== Proteome of pooled human spermatozoa from healthy donors (1 to 264 of 5033) ==

Semen from healthy donors was centrifuged to separate spermatozoa from seminal plasma, and the cells were washed in buffered saline and pooled. The proteins were extracted in concentrated urea with ultrasonication and digested with trypsin. The peptides were split into fractions by high-pH reversed-phase chromatography before label-free mass spectrometry.

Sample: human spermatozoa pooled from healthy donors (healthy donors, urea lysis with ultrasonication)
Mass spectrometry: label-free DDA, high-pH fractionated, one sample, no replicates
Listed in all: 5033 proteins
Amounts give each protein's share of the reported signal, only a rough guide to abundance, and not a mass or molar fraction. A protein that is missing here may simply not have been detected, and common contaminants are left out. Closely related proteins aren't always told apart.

AKAP4 (A-kinase anchor protein 4) [Q5JQC9]: 7.9%; ACTB (Actin, cytoplasmic 1) [P60709]: 3.1%; CKB (Creatine kinase B-type) [P12277]: 2.1%; TUBA3D/TUBA3C/TUBA3E (Tubulin alpha-3D chain) [P0DPH8]: 1.9%; FASN (Fatty acid synthase) [P49327]: 1.7%; TUBB4B (Tubulin beta-4B chain) [P68371]: 1.5%; HSP90AA1 (Heat shock protein HSP 90-alpha) [P07900]: 1.3%; MYH9 (Myosin-9) [P35579]: 1.2%; AKAP3 (A-kinase anchor protein 3) [O75969]: 1%; PKM (Pyruvate kinase PKM) [P14618]: 0.99%; ODF2 (Outer dense fiber protein 2) [Q5BJF6]: 0.95%; GAPDHS (Glyceraldehyde-3-phosphate dehydrogenase, testis-specific) [O14556]: 0.93%; CLU (Clusterin) [P10909]: 0.91%; ALDOA (Fructose-bisphosphate aldolase A) [P04075]: 0.81%; EEF1A1/EEF1A1P5 (Elongation factor 1-alpha 1) [P68104]: 0.79%; HSP90AB1 (Heat shock protein HSP 90-beta) [P08238]: 0.71%; HSP90B1 (Endoplasmin) [P14625]: 0.7%; HSPA5 (Endoplasmic reticulum chaperone BiP) [P11021]: 0.69%; ANPEP (Aminopeptidase N) [P15144]: 0.68%; DYNC1H1 (Cytoplasmic dynein 1 heavy chain 1) [Q14204]: 0.68%; SORD (Sorbitol dehydrogenase) [Q00796]: 0.66%.
HSPA2 (Heat shock-related 70 kDa protein 2) [P54652]: 0.5%; EEF2 (Elongation factor 2) [P13639]: 0.44%; HSPB1 (Heat shock protein beta-1) [P04792]: 0.39%; PDIA3 (Protein disulfide-isomerase A3) [P30101]: 0.38%; GSTM3 (Glutathione S-transferase Mu 3) [P21266]: 0.37%; GPX4 (Phospholipid hydroperoxide glutathione peroxidase GPX4) [P36969]: 0.35%; ATP5F1B (ATP synthase F(1) complex subunit beta, mitochondrial) [P06576]: 0.34%; PRDX6 (Peroxiredoxin-6) [P30041]: 0.34%; LCP1 (Plastin-2) [P13796]: 0.33%; CLTC (Clathrin heavy chain 1) [Q00610]: 0.33%; TPI1 (Triosephosphate isomerase) [P60174]: 0.33%; SPANXB1 (Sperm protein associated with the nucleus on the X chromosome B1) [Q9NS25]: 0.32%; LPL (Lipoprotein lipase) [P06858]: 0.31%; LDHC (L-lactate dehydrogenase C chain) [P07864]: 0.31%; ROPN1 (Ropporin-1A) [Q9HAT0]: 0.3%; CALM3/CALM2/CALM1 (Calmodulin-3) [P0DP25]: 0.3%; YWHAZ (14-3-3 protein zeta/delta) [P63104]: 0.29%; PPIA (Peptidyl-prolyl cis-trans isomerase A) [P62937]: 0.29%; FLNB (Filamin-B) [O75369]: 0.28%; CALR (Calreticulin) [P27797]: 0.28%; PRDX1 (Peroxiredoxin-1) [Q06830]: 0.27%.
MDH2 (Malate dehydrogenase, mitochondrial) [P40926]: 0.26%; PHGDH (D-3-phosphoglycerate dehydrogenase) [O43175]: 0.26%; ANXA2/ANXA2P2 (Annexin A2) [P07355]: 0.26%; VDAC2 (Non-selective voltage-gated ion channel VDAC2) [P45880]: 0.26%; VCP (Transitional endoplasmic reticulum ATPase) [P55072]: 0.25%; YWHAE (14-3-3 protein epsilon) [P62258]: 0.25%; HSPA8 (Heat shock cognate 71 kDa protein) [P11142]: 0.25%; VDAC3 (Non-selective voltage-gated ion channel VDAC3) [Q9Y277]: 0.23%; HK1 (Hexokinase-1) [P19367]: 0.23%; UBA1 (Ubiquitin-like modifier-activating enzyme 1) [P22314]: 0.23%; BASP1 (Brain acid soluble protein 1) [P80723]: 0.22%; IDH1 (Isocitrate dehydrogenase [NADP] cytoplasmic) [O75874]: 0.22%; ATP5F1A (ATP synthase F(1) complex subunit alpha, mitochondrial) [P25705]: 0.22%; CCT8 (T-complex protein 1 subunit theta) [P50990]: 0.21%; DPP4 (Dipeptidyl peptidase 4) [P27487]: 0.21%; PLPP1 (Phospholipid phosphatase 1) [O14494]: 0.21%; GFPT1 (Glutamine--fructose-6-phosphate aminotransferase [isomerizing] 1) [Q06210]: 0.21%; DYNLL2 (Dynein light chain 2, cytoplasmic) [Q96FJ2]: 0.2%; NDRG1 (Protein NDRG1) [Q92597]: 0.2%; HSPA1B/HSPA1A (Heat shock 70 kDa protein 1B) [P0DMV9]: 0.2%; SLC2A14/SLC2A3 (Solute carrier family 2, facilitated glucose transporter member 14) [Q8TDB8]: 0.2%.
P4HB (Protein disulfide-isomerase) [P07237]: 0.2%; CAMP (Cathelicidin antimicrobial peptide) [P49913]: 0.19%; RNH1 (Ribonuclease inhibitor) [P13489]: 0.19%; CCT3 (T-complex protein 1 subunit gamma) [P49368]: 0.18%; RAB2A (Ras-related protein Rab-2A) [P61019]: 0.18%; LDHAL6B (L-lactate dehydrogenase A-like 6B) [Q9BYZ2]: 0.17%; GPD1L (Glycerol-3-phosphate dehydrogenase 1-like protein) [Q8N335]: 0.17%; CCT4 (T-complex protein 1 subunit delta) [P50991]: 0.17%; HADHA (Trifunctional enzyme subunit alpha, mitochondrial) [P40939]: 0.17%; FOLH1 (Glutamate carboxypeptidase 2) [Q04609]: 0.17%; CNDP2 (Cytosolic non-specific dipeptidase) [Q96KP4]: 0.16%; RPS27A/UBB/UBC (Ubiquitin-ribosomal protein eS31 fusion protein) [P62979]: 0.16%; AARS1 (Alanine--tRNA ligase, cytoplasmic) [P49588]: 0.15%; DHRS7 (Dehydrogenase/reductase SDR family member 7) [Q9Y394]: 0.15%; ODF1 (Outer dense fiber protein 1) [Q14990]: 0.15%; OPLAH (5-oxoprolinase) [O14841]: 0.15%; ACO2 (Aconitate hydratase, mitochondrial) [Q99798]: 0.15%; ACLY (ATP-citrate synthase) [P53396]: 0.15%; PRDX2 (Peroxiredoxin-2) [P32119]: 0.15%; WDR1 (WD repeat-containing protein 1) [O75083]: 0.14%; ACTN4 (Alpha-actinin-4) [O43707]: 0.14%.
ANXA5 (Annexin A5) [P08758]: 0.14%; GANAB (Neutral alpha-glucosidase AB) [Q14697]: 0.14%; CLIC1 (Chloride intracellular channel protein 1) [O00299]: 0.14%; TCP1 (T-complex protein 1 subunit alpha) [P17987]: 0.14%; ACE (Angiotensin-converting enzyme) [P12821]: 0.14%; EIF4A1 (Eukaryotic initiation factor 4A-I) [P60842]: 0.13%; GAPDH (Glyceraldehyde-3-phosphate dehydrogenase) [P04406]: 0.13%; YWHAQ (14-3-3 protein theta) [P27348]: 0.13%; ACSL1 (Long-chain-fatty-acid--CoA ligase 1) [P33121]: 0.13%; CCT7 (T-complex protein 1 subunit eta) [Q99832]: 0.13%; CFL1 (Cofilin-1) [P23528]: 0.13%; DYNLL1 (Dynein light chain 1, cytoplasmic) [P63167]: 0.13%; RAB27A (Ras-related protein Rab-27A) [P51159]: 0.12%; ADH5 (Alcohol dehydrogenase class-3) [P11766]: 0.12%; MTCH2 (Mitochondrial carrier homolog 2) [Q9Y6C9]: 0.12%; NUCB2 (Nucleobindin-2) [P80303]: 0.12%; NSF (Vesicle-fusing ATPase) [P46459]: 0.12%; MYOF (Myoferlin) [Q9NZM1]: 0.12%; PGK2 (Phosphoglycerate kinase 2) [P07205]: 0.12%; AZGP1 (Zinc-alpha-2-glycoprotein) [P25311]: 0.12%; EZR (Ezrin) [P15311]: 0.12%.
PYGB (Glycogen phosphorylase, brain form) [P11216]: 0.12%; ALDOC (Fructose-bisphosphate aldolase C) [P09972]: 0.12%; PPP2R1A (Serine/threonine-protein phosphatase 2A 65 kDa regulatory subunit A alpha isoform) [P30153]: 0.12%; FN1 (Fibronectin) [P02751]: 0.12%; NIBAN1 (Protein Niban 1) [Q9BZQ8]: 0.12%; TEKT3 (Tektin-3) [Q9BXF9]: 0.12%; EEF1G (Elongation factor 1-gamma) [P26641]: 0.12%; CABYR (Calcium-binding tyrosine phosphorylation-regulated protein) [O75952]: 0.12%; HSPA1L (Heat shock 70 kDa protein 1-like) [P34931]: 0.12%; PRDX5 (Peroxiredoxin-5, mitochondrial) [P30044]: 0.11%; PGK1 (Phosphoglycerate kinase 1) [P00558]: 0.11%; CCT5 (T-complex protein 1 subunit epsilon) [P48643]: 0.11%; CCT2 (T-complex protein 1 subunit beta) [P78371]: 0.11%; ENO1 (Alpha-enolase) [P06733]: 0.11%; TEKT4 (Tektin-4) [Q8WW24]: 0.11%; USP14 (Ubiquitin carboxyl-terminal hydrolase 14) [P54578]: 0.11%; CPM (Carboxypeptidase M) [P14384]: 0.11%; COPA (Coatomer subunit alpha) [P53621]: 0.11%; HYOU1 (Hypoxia up-regulated protein 1) [Q9Y4L1]: 0.11%; DCXR (L-xylulose reductase) [Q7Z4W1]: 0.11%; ANXA6 (Annexin A6) [P08133]: 0.11%.
STEAP4 (Metalloreductase STEAP4) [Q687X5]: 0.11%; HINT1 (Adenosine 5'-monophosphoramidase HINT1) [P49773]: 0.11%; ACRBP (Acrosin-binding protein) [Q8NEB7]: 0.1%; GSTP1 (Glutathione S-transferase P) [P09211]: 0.1%; ACAT1 (Acetyl-CoA acetyltransferase, mitochondrial) [P24752]: 0.1%; SLC25A31 (ADP/ATP translocase 4) [Q9H0C2]: 0.1%; MYL6 (Myosin light polypeptide 6) [P60660]: 0.1%; CRISP1 (Cysteine-rich secretory protein 1) [P54107]: 0.1%; DNAH8 (Dynein axonemal heavy chain 8) [Q96JB1]: 0.1%; EPHX2 (Bifunctional epoxide hydrolase 2) [P34913]: 0.1%; AKR1A1 (Aldo-keto reductase family 1 member A1) [P14550]: 0.098%; ARF4 (ADP-ribosylation factor 4) [P18085]: 0.098%; SDHA (Succinate dehydrogenase [ubiquinone] flavoprotein subunit, mitochondrial) [P31040]: 0.098%; PDIA4 (Protein disulfide-isomerase A4) [P13667]: 0.098%; HSPD1 (60 kDa heat shock protein, mitochondrial) [P10809]: 0.096%; PSMD7 (26S proteasome non-ATPase regulatory subunit 7) [P51665]: 0.095%; CCT6A (T-complex protein 1 subunit zeta) [P40227]: 0.095%; PFKP (ATP-dependent 6-phosphofructokinase, platelet type) [Q01813]: 0.094%; H2BC1 (Histone H2B type 1-A) [Q96A08]: 0.094%; PSMD1 (26S proteasome non-ATPase regulatory subunit 1) [Q99460]: 0.094%; RDH11 (Retinol dehydrogenase 11) [Q8TC12]: 0.094%.
VARS1 (Valine--tRNA ligase) [P26640]: 0.093%; RAB3D (Ras-related protein Rab-3D) [O95716]: 0.092%; LRBA (Lipopolysaccharide-responsive and beige-like anchor protein) [P50851]: 0.091%; CD177 (CD177 antigen) [Q8N6Q3]: 0.091%; PDCD6IP (Programmed cell death 6-interacting protein) [Q8WUM4]: 0.09%; PFKL (ATP-dependent 6-phosphofructokinase, liver type) [P17858]: 0.09%; PCBP1 (Poly(rC)-binding protein 1) [Q15365]: 0.09%; MYO6 (Unconventional myosin-VI) [Q9UM54]: 0.09%; PSMD2 (26S proteasome non-ATPase regulatory subunit 2) [Q13200]: 0.09%; PGD (6-phosphogluconate dehydrogenase, decarboxylating) [P52209]: 0.09%; GK2 (Glycerol kinase 2) [Q14410]: 0.09%; ZG16B (Pancreatic adenocarcinoma up-regulated factor) [Q96DA0]: 0.089%; CPE (Carboxypeptidase E) [P16870]: 0.089%; FKBP4 (Peptidyl-prolyl cis-trans isomerase FKBP4) [Q02790]: 0.088%; NUP210L (Nuclear pore membrane glycoprotein 210-like) [Q5VU65]: 0.088%; ACR (Acrosin) [P10323]: 0.087%; RHOA (Transforming protein RhoA) [P61586]: 0.087%; DNAH17 (Dynein axonemal heavy chain 17) [Q9UFH2]: 0.086%; SPACA9 (Sperm acrosome-associated protein 9) [Q96E40]: 0.086%; ANXA1 (Annexin A1) [P04083]: 0.085%; PGC (Gastricsin) [P20142]: 0.085%.
CS (Citrate synthase, mitochondrial) [O75390]: 0.084%; PFN1 (Profilin-1) [P07737]: 0.084%; RUVBL2 (RuvB-like 2) [Q9Y230]: 0.083%; MUC5B (Mucin-5B) [Q9HC84]: 0.083%; SFN (14-3-3 protein sigma) [P31947]: 0.082%; GLUL (Glutamine synthetase) [P15104]: 0.08%; LMAN1 (Protein ERGIC-53) [P49257]: 0.08%; PSMC2 (26S proteasome regulatory subunit 7) [P35998]: 0.079%; DECR1 (2,4-dienoyl-CoA reductase [(3E)-enoyl-CoA-producing], mitochondrial) [Q16698]: 0.079%; PEBP1 (Phosphatidylethanolamine-binding protein 1) [P30086]: 0.079%; SPACA1 (Sperm acrosome membrane-associated protein 1) [Q9HBV2]: 0.079%; LRRC37B (Leucine-rich repeat-containing protein 37B) [Q96QE4]: 0.078%; RAB1A (Ras-related protein Rab-1A) [P62820]: 0.078%; CAPZB (F-actin-capping protein subunit beta) [P47756]: 0.078%; UQCRC2 (Cytochrome b-c1 complex subunit 2, mitochondrial) [P22695]: 0.077%; CPZ (Carboxypeptidase Z) [Q66K79]: 0.077%; ANXA3 (Annexin A3) [P12429]: 0.077%; CANX (Calnexin) [P27824]: 0.077%; UBR4 (E3 ubiquitin-protein ligase UBR4) [Q5T4S7]: 0.076%; ARHGDIA (Rho GDP-dissociation inhibitor 1) [P52565]: 0.076%; ALDH9A1 (4-trimethylaminobutyraldehyde dehydrogenase) [P49189]: 0.076%.
STAT3 (Signal transducer and activator of transcription 3) [P40763]: 0.076%; MARS1 (Methionine--tRNA ligase, cytoplasmic) [P56192]: 0.075%; LRRC37A (Leucine-rich repeat-containing protein 37A) [A6NMS7]: 0.075%; CBR1 (Carbonyl reductase [NADPH] 1) [P16152]: 0.075%; PSMD11 (26S proteasome non-ATPase regulatory subunit 11) [O00231]: 0.074%; H2AC14/H2AC12/H2AJ/… (Histone H2A type 1-J) [Q99878]: 0.074%; TLN1 (Talin-1) [Q9Y490]: 0.074%; YWHAG (14-3-3 protein gamma) [P61981]: 0.073%; PSMD13 (26S proteasome non-ATPase regulatory subunit 13) [Q9UNM6]: 0.073%; NARS1 (Asparagine--tRNA ligase, cytoplasmic) [O43776]: 0.073%; MYH14 (Myosin-14) [Q7Z406]: 0.073%; COPB2 (Coatomer subunit beta') [P35606]: 0.073%; LAP3 (Cytosol aminopeptidase) [P28838]: 0.072%; IQGAP1 (Ras GTPase-activating-like protein IQGAP1) [P46940]: 0.072%; TUBA1A (Tubulin alpha-1A chain) [Q71U36]: 0.072%; MME (Neprilysin) [P08473]: 0.072%; RAB6A (Ras-related protein Rab-6A) [P20340]: 0.072%; PSMC4 (26S proteasome regulatory subunit 6B) [P43686]: 0.071%; PDHB (Pyruvate dehydrogenase E1 component subunit beta, mitochondrial) [P11177]: 0.071%; AHCY (Adenosylhomocysteinase) [P23526]: 0.071%; DLAT (Dihydrolipoyllysine-residue acetyltransferase component of pyruvate dehydrogenase complex, mitochondrial) [P10515]: 0.07%.
LDHA (L-lactate dehydrogenase A chain) [P00338]: 0.069%; RPN1 (Dolichyl-diphosphooligosaccharide--protein glycosyltransferase subunit 1) [P04843]: 0.069%; DSTN (Destrin) [P60981]: 0.069%; COPB1 (Coatomer subunit beta) [P53618]: 0.069%; PGM3 (Phosphoacetylglucosamine mutase) [O95394]: 0.069%; RPN2 (Dolichyl-diphosphooligosaccharide--protein glycosyltransferase subunit 2) [P04844]: 0.069%; AGL (Glycogen debranching enzyme) [P35573]: 0.069%; MYL12A/MYL12B/MYL9 (Myosin regulatory light chain 12A) [P19105]: 0.069%; GDI2 (Rab GDP dissociation inhibitor beta) [P50395]: 0.068%; SCCPDH (Saccharopine dehydrogenase-like oxidoreductase) [Q8NBX0]: 0.068%; FH (Fumarate hydratase, mitochondrial) [P07954]: 0.068%; VPS35 (Vacuolar protein sorting-associated protein 35) [Q96QK1]: 0.068%; RAB11A (Ras-related protein Rab-11A) [P62491]: 0.067%; GPI (Glucose-6-phosphate isomerase) [P06744]: 0.067%; SPMIP6 (Sperm microtubule inner protein 6) [Q8NCR6]: 0.066%; GNB2 (Guanine nucleotide-binding protein G(I)/G(S)/G(T) subunit beta-2) [P62879]: 0.066%; H4C1 (Histone H4) [P62805]: 0.065%; DLD (Dihydrolipoyl dehydrogenase, mitochondrial) [P09622]: 0.064%; TPP2 (Tripeptidyl-peptidase 2) [P29144]: 0.064%; EPRS1 (Bifunctional glutamate/proline--tRNA ligase) [P07814]: 0.064%; TXNL1 (Thioredoxin-like protein 1) [O43396]: 0.064%.
RPS6KA3 (Ribosomal protein S6 kinase alpha-3) [P51812]: 0.063%; GCN1 (Stalled ribosome sensor GCN1) [Q92616]: 0.063%; ZPBP (Zona pellucida-binding protein 1) [Q9BS86]: 0.063%; PPIB (Peptidyl-prolyl cis-trans isomerase B) [P23284]: 0.063%; KRT8 (Keratin, type II cytoskeletal 8) [P05787]: 0.063%; CD59 (CD59 glycoprotein) [P13987]: 0.063%; PSMD6 (26S proteasome non-ATPase regulatory subunit 6) [Q15008]: 0.063%; TEKT5 (Tektin-5) [Q96M29]: 0.062%; CAND1 (Cullin-associated NEDD8-dissociated protein 1) [Q86VP6]: 0.062%; MENT (Protein MENT) [Q9BUN1]: 0.062%; SND1 (Staphylococcal nuclease domain-containing protein 1) [Q7KZF4]: 0.062%; VAT1 (Synaptic vesicle membrane protein VAT-1 homolog) [Q99536]: 0.062%; KPNB1 (Importin subunit beta-1) [Q14974]: 0.062%; KIF5B (Kinesin-1 heavy chain) [P33176]: 0.062%; COPG1 (Coatomer subunit gamma-1) [Q9Y678]: 0.062%; PSMD3 (26S proteasome non-ATPase regulatory subunit 3) [O43242]: 0.061%; ALOX15B (Polyunsaturated fatty acid lipoxygenase ALOX15B) [O15296]: 0.061%; PRKCSH (Glucosidase 2 subunit beta) [P14314]: 0.061%; OTUB1 (Ubiquitin thioesterase OTUB1) [Q96FW1]: 0.06%; DCTN1 (Dynactin subunit 1) [Q14203]: 0.06%; LMAN2 (Vesicular integral-membrane protein VIP36) [Q12907]: 0.059%.
TPM4 (Tropomyosin alpha-4 chain) [P67936]: 0.059%; APCS (Serum amyloid P-component) [P02743]: 0.059%; DCTN2 (Dynactin subunit 2) [Q13561]: 0.058%; RAB14 (Ras-related protein Rab-14) [P61106]: 0.058%; PSMD12 (26S proteasome non-ATPase regulatory subunit 12) [O00232]: 0.058%; GSR (Glutathione reductase, mitochondrial) [P00390]: 0.058%; ARF1/ARF3 (ADP-ribosylation factor 1) [P84077]: 0.058%; COX4I1 (Cytochrome c oxidase subunit 4 isoform 1, mitochondrial) [P13073]: 0.057%; PATE1 (Prostate and testis expressed protein 1) [Q8WXA2]: 0.057%; MAT2A (S-adenosylmethionine synthase isoform type-2) [P31153]: 0.057%; BLVRB (Flavin reductase (NADPH)) [P30043]: 0.056%; CAPN1 (Calpain-1 catalytic subunit) [P07384]: 0.056%.

The top of the list reflects the flagellum and sperm energy metabolism. A-kinase anchor proteins 4 and 3 (fibrous sheath), outer dense fiber protein 2 and tubulins rank high, as do the sperm-specific glycolytic enzymes GAPDHS and LDHC. The seminal plasma protein clusterin also ranks high despite the washes. It is likely carryover or material bound to the sperm surface, not sperm content.